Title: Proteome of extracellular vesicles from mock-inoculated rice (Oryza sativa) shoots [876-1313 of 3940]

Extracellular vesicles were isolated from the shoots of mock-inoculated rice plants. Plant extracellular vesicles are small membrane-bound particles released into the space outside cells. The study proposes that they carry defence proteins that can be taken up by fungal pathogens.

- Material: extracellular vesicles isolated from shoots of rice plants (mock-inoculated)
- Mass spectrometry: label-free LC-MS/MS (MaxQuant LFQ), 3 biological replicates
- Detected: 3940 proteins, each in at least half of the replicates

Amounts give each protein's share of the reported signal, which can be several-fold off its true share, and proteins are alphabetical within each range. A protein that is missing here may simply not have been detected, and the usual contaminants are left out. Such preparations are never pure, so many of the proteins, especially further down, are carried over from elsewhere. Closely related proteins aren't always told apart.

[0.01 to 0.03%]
Gene	Protein name
ACT2	Actin-2
BADH2	Betaine aldehyde dehydrogenase 2
BGLU27	Beta-glucosidase 27
BGLU30	Beta-glucosidase 30
BSL2	Serine/threonine-protein phosphatase BSL2 homolog
CARB	Carbamoyl phosphate synthase arginine-specific large chain, chloroplastic
CBL1	Calcineurin B-like protein 1
CC-1	Cytochrome c
COPE1	Coatomer subunit epsilon-1
CPK4	Calcium-dependent protein kinase 4
CSP1	Cold shock domain protein 1
CYN	Cyanate hydratase
DHN1	Dehydrin DHN1
DPE2	4-alpha-glucanotransferase DPE2
Fer2	Ferritin
GER8	Germin-like protein 1-3
GLU	Ferredoxin-dependent glutamate synthase, chloroplastic
GME-2	GDP-mannose 3,5-epimerase 2
GRC2	Glutathione reductase, cytosolic
GSA	Glutamate-1-semialdehyde 2,1-aminomutase, chloroplastic
GST	glutathione transferase
HEMC	Porphobilinogen deaminase, chloroplastic
LKHA4	Leucine aminopeptidase
LOC_Os03g03180	Os03g0123600 protein
LOC_Os03g03350	Os03g0124900 protein
LOC_Os03g05740	Os03g0151900 protein
LOC_Os03g09210	NADH dehydrogenase [ubiquinone] 1 alpha subcomplex subunit 13
LOC_Os03g10190	serine--tRNA ligase
LOC_Os03g10370	Os03g0200800 protein
LOC_Os03g18420	CHCH domain containing protein, expressed
LOC_Os03g21560	Os03g0333400 protein
LOC_Os03g21720	Os03g0335300 protein
LOC_Os03g22740	Nucleolar protein 58
LOC_Os03g25390	Novel plant SNARE 11, putative, expressed
LOC_Os03g27190	ICE-like protease p20 domain containing protein, expressed
LOC_Os03g45390	glucan endo-1,3-beta-D-glucosidase
LOC_Os03g49580	Eukaryotic peptide chain release factor subunit 1-2, putative, expressed
LOC_Os03g51000	3,4-dihydroxy-2-butanone kinase, putative, expressed
LOC_Os03g51250	Adenylyl cyclase-associated protein
LOC_Os03g52690	CBS domain containing protein, expressed
LOC_Os03g53860	Glycosyl hydrolase family 3 N terminal domain containing protein, expressed
LOC_Os03g56280	Malate dehydrogenase
LOC_Os03g57140	Expressed protein
LOC_Os03g57340	DnaJ protein, putative, expressed
LOC_Os03g57880	glucan endo-1,3-beta-D-glucosidase
LOC_Os03g59360	Os03g0808300 protein
LOC_Os03g59610	Os03g0810800 protein
LOC_Os03g60400	40S ribosomal protein S23, putative, expressed
LOC_Os03g60740	Expressed protein
LOC_Os03g61710	Galactokinase, putative, expressed
LOC_Os03g62600	Os03g0843100 protein
LOC_Os03g63410	Elongation factor Tu
LOC_Os03g63430	Os03g0851300 protein
LOC_Os10g05069	Alpha-mannosidase
LOC_Os10g18820	Dirigent protein
LOC_Os10g23100	Os10g0377400 protein
LOC_Os10g25090	Leucine-rich repeat transmembrane protein kinase, putative, expressed
LOC_Os10g38580	Glutathione S-transferase
LOC_Os10g41820	Dynamin-related protein 1C, putative, expressed
LOC_Os10g41960	Eukaryotic translation initiation factor 3 subunit B
LOC_Os11g11490	Os11g0222000 protein
LOC_Os11g37080	H/ACA ribonucleoprotein complex subunit
LOC_Os11g43250	Leucine Rich Repeat family protein, expressed
LOC_Os12g02370	Chalcone-flavonone isomerase family protein
LOC_Os12g12580	NADP-dependent oxidoreductase P2, putative, expressed
LOC_Os12g28270	Amidohydrolase family protein, expressed
LYP6	LysM domain-containing GPI-anchored protein LYP6
NTRB	Thioredoxin reductase NTRB
OGK1	glycerol kinase
Os01g0108000	Os01g0108000 protein
Os01g0128400	Os01g0128400 protein
Os01g0144100	Os01g0144100 protein
Os01g0173100	Os01g0173100 protein
Os01g0191100	Os01g0191100 protein
Os01g0191200	Os01g0191200 protein
Os01g0214600	Os01g0214600 protein
Os01g0216400	Os01g0216400 protein
Os01g0242600	Os01g0242600 protein
Os01g0260700	Os01g0260700 protein
Os01g0598600	Os01g0598600 protein
Os01g0736900	Reticulon-like protein
Os01g0763300	Os01g0763300 protein
Os01g0769700	Os01g0769700 protein
Os01g0851700	Alpha-1,4 glucan phosphorylase
Os01g0896500	Os01g0896500 protein
Os01g0897800	Os01g0897800 protein
Os01g0915800	peptidylprolyl isomerase
Os01g0947000	Os01g0947000 protein
Os01g0952600	beta-galactosidase
Os01g0978100	Cysteine synthase
Os02g0123500	Os02g0123500 protein
Os02g0127000	ER membrane protein complex subunit 2
Os02g0131100	Os02g0131100 protein
Os02g0176100	Os02g0176100 protein
Os02g0198300	Os02g0198300 protein
Os02g0220600	Elongation factor 1-gamma 1
Os02g0236800	Peroxidase
Os02g0257300	Protein THYLAKOID RHODANESE-LIKE, chloroplastic
Os02g0265900	Reticulon-like protein
Os02g0542500	Os02g0542500 protein
Os02g0612900	Os02g0612900 protein
Os02g0615800	Receptor kinase-like protein Xa21
Os02g0732500	Os02g0732500 protein
Os02g0761900	4-hydroxy-4-methyl-2-oxoglutarate aldolase
Os02g0774300	Os02g0774300 protein
Os02g0792800	Os02g0792800 protein
Os02g0817700	acetyl-CoA C-acyltransferase
Os02g0824700	V-type proton ATPase subunit F
Os03g0119500	Os03g0119500 protein
Os03g0129900	NADH dehydrogenase [ubiquinone] 1 beta subcomplex subunit 7
Os03g0194900	Os03g0194900 protein
Os03g0267300	Fructose-1,6-bisphosphatase, chloroplastic
Os03g0298300	CASP-like protein 4B2
Os03g0405900	Probable nucleoredoxin 1-2
Os03g0586800	Lysine--tRNA ligase
Os03g0606200	Os03g0606200 protein
Os03g0625700	Os03g0625700 protein
Os03g0683700	Os03g0683700 protein
Os03g0765800	Os03g0765800 protein
Os03g0801600	Os03g0801600 protein
Os04g0129500	Os04g0129500 protein
Os04g0227500	Os04g0227500 protein
Os04g0234600	Sedoheptulose-1,7-bisphosphatase, chloroplastic
Os04g0270200	Os04g0270200 protein
Os04g0311400	Os04g0311400 protein
Os04g0359100	Os04g0359100 protein
Os04g0382300	Os04g0382300 protein
Os04g0444600	Os04g0444600 protein
Os04g0554800	Os04g0554800 protein
Os04g0556300	Glutathione peroxidase
Os04g0606500	Os04g0606500 protein
Os04g0650800	D-3-phosphoglycerate dehydrogenase
Os04g0659500	Probable protein phosphatase 2C 45
Os04g0688100	Peroxidase
Os04g0688300	Peroxidase
Os05g0104800	Eukaryotic translation initiation factor 3 subunit F
Os05g0105100	Os05g0105100 protein
Os05g0110100	Os05g0110100 protein
Os05g0150900	Histidine--tRNA ligase, cytoplasmic
Os05g0151400	Os05g0151400 protein
Os05g0164100	Os05g0164100 protein
Os05g0291700	Os05g0291700 protein
Os05g0303000	Os05g0303000 protein
Os05g0310800	Coatomer subunit delta-1
Os05g0317200	4-coumarate--CoA ligase
Os05g0344400	CASP-like protein 4B4
Os05g0373300	Os05g0373300 protein
Os05g0386900	Os05g0386900 protein
Os05g0388600	Os05g0388600 protein
Os05g0432400	Os05g0432400 protein
Os05g0474400	PRA1 family protein
Os05g0490100	Os05g0490100 protein
Os05g0543700	Os05g0543700 protein
Os05g0548100	Os05g0548100 protein
Os05g0556900	Os05g0556900 protein
Os05g0566500	Eukaryotic translation initiation factor 3 subunit D
Os05g0573700	Ketol-acid reductoisomerase, chloroplastic
Os06g0160600	Os06g0160600 protein
Os06g0173100	Os06g0173100 protein
Os06g0179000	Os06g0179000 protein
Os06g0214850	Os06g0214850 protein
Os06g0216700	Os06g0216700 protein
Os06g0218600	Os06g0218600 protein
Os06g0264300	Ubiquitin receptor RAD23
Os06g0308300	Os06g0308300 protein
Os06g0503400	Reticulon-like protein
Os06g0676600	Os06g0676600 protein
Os06g0697000	Xyloglucan endotransglucosylase/hydrolase
Os06g0705100	Os06g0705100 protein
Os06g0711800	Os06g0711800 protein
Os06g0712400	Os06g0712400 protein
Os06g0728000	HMG protein
Os07g0124500	Eukaryotic translation initiation factor 3 subunit C
Os07g0166700	Os07g0166700 protein
Os07g0195100	Os07g0195100 protein
Os07g0508300	Os07g0508300 protein
Os07g0636000	Os07g0636000 protein
Os08g0102100	Nicalin
Os08g0162600	Os08g0162600 protein
Os08g0200300	Photosystem II 10 kDa polypeptide, chloroplastic
Os08g0347500	Os08g0347500 protein
Os08g0398700	Aminopeptidase M1-B
Os08g0440800	NADP-dependent glyceraldehyde-3-phosphate dehydrogenase
Os08g0490600	Os08g0490600 protein
Os08g0500300	Probable protein phosphatase 2C 66
Os08g0545200	Os08g0545200 protein
Os08g0567000	Os08g0567000 protein
Os09g0346700	Os09g0346700 protein
Os09g0379900	glucan endo-1,3-beta-D-glucosidase
Os09g0425900	Os09g0425900 protein
Os09g0440300	aldehyde dehydrogenase (NAD(+))
Os09g0538000	Os09g0538000 protein
Os09g0538800	Os09g0538800 protein
Os10g0422075	Os10g0422075 protein
Os11g0227000	Os11g0227000 protein
Os11g0546000	Os11g0546000 protein
Os21D7	21D7
OsPBB1	Proteasome subunit beta
OsRPT4	26S proteasome regulatory particle triple-A ATPase subunit4
OST1A	Dolichyl-diphosphooligosaccharide--protein glycosyltransferase subunit 1A
PAA1	Proteasome subunit alpha type-6
PDIL1-4	Protein disulfide isomerase-like 1-4
PP2A2	Serine/threonine-protein phosphatase PP2A-2 catalytic subunit
PPDK1	Pyruvate, phosphate dikinase 1, chloroplastic
prx123	Peroxidase
prx15	Peroxidase
PRX74	Peroxidase 1
PSBS2	Photosystem II 22 kDa protein 2, chloroplastic
RIC2	Ras-related protein RIC2
rpl16	Large ribosomal subunit protein uL16c
SCAMP3	Secretory carrier-associated membrane protein 3
SCAMP6	Secretory carrier-associated membrane protein 6
SGT1	Protein SGT1 homolog
SKP1	SKP1-like protein 1
SODCC2	Superoxide dismutase [Cu-Zn] 2
SPS4	Probable sucrose-phosphate synthase 4
SUT2	Sucrose transport protein SUT2
TIM9	Mitochondrial import inner membrane translocase subunit Tim9
TUBB8	Tubulin beta-8 chain
VDAC3	Mitochondrial outer membrane protein porin 3
WSS1	Receptor protein kinase WSS1

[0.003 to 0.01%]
Symbol	Name
ADK-A	Adenylate kinase 3
AIP2/AIP1	DEAD-box ATP-dependent RNA helicase 15
APX3	Probable L-ascorbate peroxidase 3, peroxisomal
BGLU6	Beta-glucosidase 6
BIP131	Proton pump-interactor BIP131
CATB	Catalase isozyme B
CML8	Probable calcium-binding protein CML8
CPK12	Calcium-dependent protein kinase 12
CPK24	Calcium-dependent protein kinase 24
CSLF6	Probable mixed-linked glucan synthase 6
DJA8/DJA7B/DJA7A	Chaperone protein dnaJ A8, chloroplastic
FACE1	CAAX prenyl protease 1 homolog
FAH	Fumarylacetoacetase
GLO5	Glycolate oxidase 5
GLU2	Endoglucanase 10
GSTZ5	Protein IN2-1 homolog B
IRL7	Plant intracellular Ras-group-related LRR protein 7
LFNR2	Ferredoxin--NADP reductase, leaf isozyme 2, chloroplastic
LOC_Os03g03280	Os03g0124200 protein
LOC_Os03g06230	Expressed protein
LOC_Os03g09020	Os03g0189600 protein
LOC_Os03g11570	Os03g0214600 protein
LOC_Os03g13380	Transmembrane 9 superfamily member
LOC_Os03g16690	Os03g0274000 protein
LOC_Os03g20630	14 kDa zinc-binding protein, putative, expressed
LOC_Os03g21550	Eukaryotic translation initiation factor 2 subunit beta
LOC_Os03g22950	Acyl carrier protein
LOC_Os03g27800	Os03g0395300 protein
LOC_Os03g46770	Glycin-rich RNA-binding protein
LOC_Os03g51080	Glutamate decarboxylase
LOC_Os03g60870	Os03g0823700 protein
LOC_Os03g63390	Plantacyanin
LOC_Os03g64400	Expressed protein
LOC_Os10g22520	Cellulase containing protein, expressed
LOC_Os10g22950	Anther ethylene-upregulated protein ER1, putative, expressed
LOC_Os10g41340	Os10g0563000 protein
LOC_Os11g13850	Os11g0242400 protein
LOC_Os11g38260	Harpin binding protein 1, putative, expressed
LOC_Os11g38520	Leucine Rich Repeat family protein, expressed
LOC_Os11g39650	Os11g0610700 protein
LOC_Os12g03190	Homoserine dehydrogenase
LOC_Os12g04440	2-isopropylmalate synthase
LOC_Os12g06020	Dcp1-like decapping family protein, expressed
LOC_Os12g06210	Harpin-induced protein 1 containing protein
LOC_Os12g06810	Os12g0165000 protein
LOC_Os12g37560	Phosphoinositide phospholipase C
LTP2-A	Non-specific lipid-transfer protein 2A
LYP4	LysM domain-containing GPI-anchored protein LYP4
MFP	Peroxisomal fatty acid beta-oxidation multifunctional protein
MST3	Sugar transport protein MST3
MT-CYB	Cytochrome b
NAP1	Probable protein NAP1
OJA1212_C06.25	L-lactate dehydrogenase
Os01g0106400	Os01g0106400 protein
Os01g0133400	Os01g0133400 protein
Os01g0159200	Os01g0159200 protein
Os01g0172800	Os01g0172800 protein
Os01g0238600	Os01g0238600 protein
Os01g0276800	Glucosidase 2 subunit beta
Os01g0317800	Os01g0317800 protein
Os01g0549400	DEAD-box ATP-dependent RNA helicase 40
Os01g0615200	Os01g0615200 protein
Os01g0624000	Neutral ceramidase
Os01g0641000	non-specific serine/threonine protein kinase
Os01g0695800	Os01g0695800 protein
Os01g0714900	Os01g0714900 protein
Os01g0721900	Os01g0721900 protein
Os01g0732100	Os01g0732100 protein
Os01g0748600	Os01g0748600 protein
Os01g0754200	1,3-beta-glucan synthase
Os01g0862300	Os01g0862300 protein
Os01g0868200	S-acyltransferase
Os01g0889000	Signal recognition particle subunit SRP72
Os01g0908700	Os01g0908700 protein
Os01g0929200	non-specific serine/threonine protein kinase
Os01g0931100	Os01g0931100 protein
Os01g0953600	Probable NADPH:quinone oxidoreductase 1
Os02g0122800	Os02g0122800 protein
Os02g0125700	Os02g0125700 protein
Os02g0139700	Cycloartenol synthase
Os02g0150300	Os02g0150300 protein
Os02g0171100	Glyceraldehyde-3-phosphate dehydrogenase
Os02g0208900	Os02g0208900 protein
Os02g0219900	CASP-like protein 2D1
Os02g0228300	non-specific serine/threonine protein kinase
Os02g0502500	Os02g0502500 protein
Os02g0562700	Gamma hydroxybutyrate dehydrogenase-like protein
Os02g0597800	Os02g0597800 protein
Os02g0608500	non-specific serine/threonine protein kinase
Os02g0608900	Os02g0608900 protein
Os02g0652600	Os02g0652600 protein
Os02g0666600	Os02g0666600 protein
Os02g0690800	Acetylornithine deacetylase
Os02g0698000	Phosphoribulokinase
Os02g0768600	inorganic diphosphatase
Os02g0832400	1,3-beta-glucan synthase
Os03g0227000	Coatomer subunit gamma-1
Os03g0268000	Serine/threonine-protein phosphatase PP1
Os03g0391400	phospholipase D
Os03g0405500	Probable nucleoredoxin 1-1
Os03g0661600	Os03g0661600 protein
Os03g0712400	Os03g0712400 protein
Os04g0127300	Os04g0127300 protein
Os04g0370900	Os04g0370900 protein
Os04g0372800	Os04g0372800 protein
Os04g0398300	Os04g0398300 protein
Os04g0430700	Os04g0430700 protein
Os04g0446300	Signal peptidase complex subunit 2
Os04g0505200	OSJNBa0014K14.21 protein
Os04g0626400	Os04g0626400 protein
Os04g0642000	Os04g0642000 protein
Os04g0644400	Os04g0644400 protein
Os04g0656800	Peroxidase
Os04g0661900	Os04g0661900 protein
Os04g0689900	Os04g0689900 protein
Os05g0122600	Os05g0122600 protein
Os05g0204900	Serine/threonine-protein phosphatase 5
Os05g0257100	non-specific serine/threonine protein kinase
Os05g0272900	Endoplasmic reticulum transmembrane protein
Os05g0345100	Os05g0345100 protein
Os05g0373700	Nascent polypeptide associated complex alpha chain
Os05g0456300	Os05g0456300 protein
Os05g0494000	Os05g0494000 protein
Os05g0592000	Os05g0592000 protein
Os06g0121200	Os06g0121200 protein
Os06g0143900	Coatomer subunit beta'-1
Os06g0153800	Proteasome subunit beta
Os06g0167600/Os06g0177100/PAC1A	Proteasome subunit alpha type-4-2
Os06g0175500	Os06g0175500 protein
Os06g0232000	Os06g0232000 protein
Os06g0258900	Os06g0258900 protein
Os06g0297700	Os06g0297700 protein
Os06g0334300	Os06g0334300 protein
Os06g0494100	Receptor-like serine/threonine-protein kinase
Os06g0508700	Probable methionine--tRNA ligase
Os06g0598900	Serine-threonine kinase receptor-associated protein
Os06g0604200	Phospholipase D
Os06g0608300	SNU114 homolog
Os06g0645400	isoleucine--tRNA ligase
Os06g0663800	peptidylprolyl isomerase
Os06g0717900	Os06g0717900 protein
Os06g0719600	Os06g0719600 protein
Os07g0102300	Os07g0102300 protein
Os07g0159800	Os07g0159800 protein
Os07g0187700	Os07g0187700 protein
Os07g0190800	Thioredoxin H2-1
Os07g0222300	Eukaryotic translation initiation factor 3 subunit E
Os07g0239400	Os07g0239400 protein
Os07g0250900	Os07g0250900 protein
Os07g0410100	Acetyltransferase component of pyruvate dehydrogenase complex
Os07g0469100	Os07g0469100 protein
Os07g0531500	Os07g0531500 protein
Os07g0538200	Os07g0538200 protein
Os07g0545400	Probable histone H2A.2
Os07g0558800	Os07g0558800 protein
Os07g0597100	Os07g0597100 protein
Os07g0609000	Os07g0609000 protein
Os07g0634200	Os07g0634200 protein
Os07g0634600	Pectin acetylesterase
Os07g0640100	Os07g0640100 protein
Os07g0640200	Xylulose kinase
Os08g0110000	Os08g0110000 protein
Os08g0295300	threonine--tRNA ligase
Os08g0308100	Eukaryotic translation initiation factor 3 subunit I
Os08g0504500	Os08g0504500 protein
Os08g0524200	Cytochrome b561 and DOMON domain-containing protein
Os08g0553800	Os08g0553800 protein
Os08g0558000	Os08g0558000 protein
Os09g0127800	Coatomer subunit alpha-3
Os09g0247700	Auxin transport protein BIG
Os09g0267600	Os09g0267600 protein
Os09g0315700	phosphoenolpyruvate carboxylase
Os09g0408000	Os09g0408000 protein
Os09g0487500	Os09g0487500 protein
Os09g0503400	leucine--tRNA ligase
Os09g0529100	Probable 6-phosphogluconolactonase 4, chloroplastic
Os09g0572700	Os09g0572700 protein
Os10g0492300	Os10g0492300 protein
Os10g0518200	Os10g0518200 protein
Os11g0249900	non-specific serine/threonine protein kinase
Os11g0291000	Os11g0291000 protein
Os11g0599500	DEAD-box ATP-dependent RNA helicase 52C
Os12g0178000	Os12g0178000 protein
Os12g0429200	Beta-galactosidase 15
Os12g0489100	Ubiquitin carboxyl-terminal hydrolase
Os12g0595800	Os12g0595800 protein
Os12g0608600	Sulfurtransferase
P0028E10.18	Os01g0168300 protein
PAP2	Probable plastid-lipid-associated protein 2, chloroplastic
PDIL1-5	Protein disulfide isomerase-like 1-5
PDIL2-2	Protein disulfide isomerase-like 2-2
PFK	ATP-dependent 6-phosphofructokinase
PHT1-8	Probable inorganic phosphate transporter 1-8
PIN1A	Auxin efflux carrier component 1a
POX22.3	Peroxidase 22.3
PP2A1	Serine/threonine-protein phosphatase PP2A-1 catalytic subunit
prx4	Peroxidase
PUB24	U-box domain-containing protein 24
rpl14	Large ribosomal subunit protein uL14c
rpl2-A	Large ribosomal subunit protein uL2cz/uL2cy
RPL30	Large ribosomal subunit protein eL30
RPN10	26S proteasome non-ATPase regulatory subunit 4 homolog
RPS20	Small ribosomal subunit protein uS10
RSZ21A/RSZ23	Serine/arginine-rich splicing factor RSZ21A
SCAMP1	Secretory carrier-associated membrane protein 1
SCAMP5	Secretory carrier-associated membrane protein 5
SDH1	Succinate dehydrogenase [ubiquinone] flavoprotein subunit, mitochondrial
SODA	Superoxide dismutase [Mn], mitochondrial
SPP2	Sucrose-phosphatase 2
srp54-1	Signal recognition particle 54 kDa protein
THF1	Protein THYLAKOID FORMATION1, chloroplastic
TIC62	Protein TIC 62, chloroplastic
UAH	Ureidoglycolate hydrolase
UBC5B	Ubiquitin-conjugating enzyme E2 5B
VIPP1	Membrane-associated protein VIPP1, chloroplastic
VLN5	Villin-5
ZIP8	Zinc transporter 8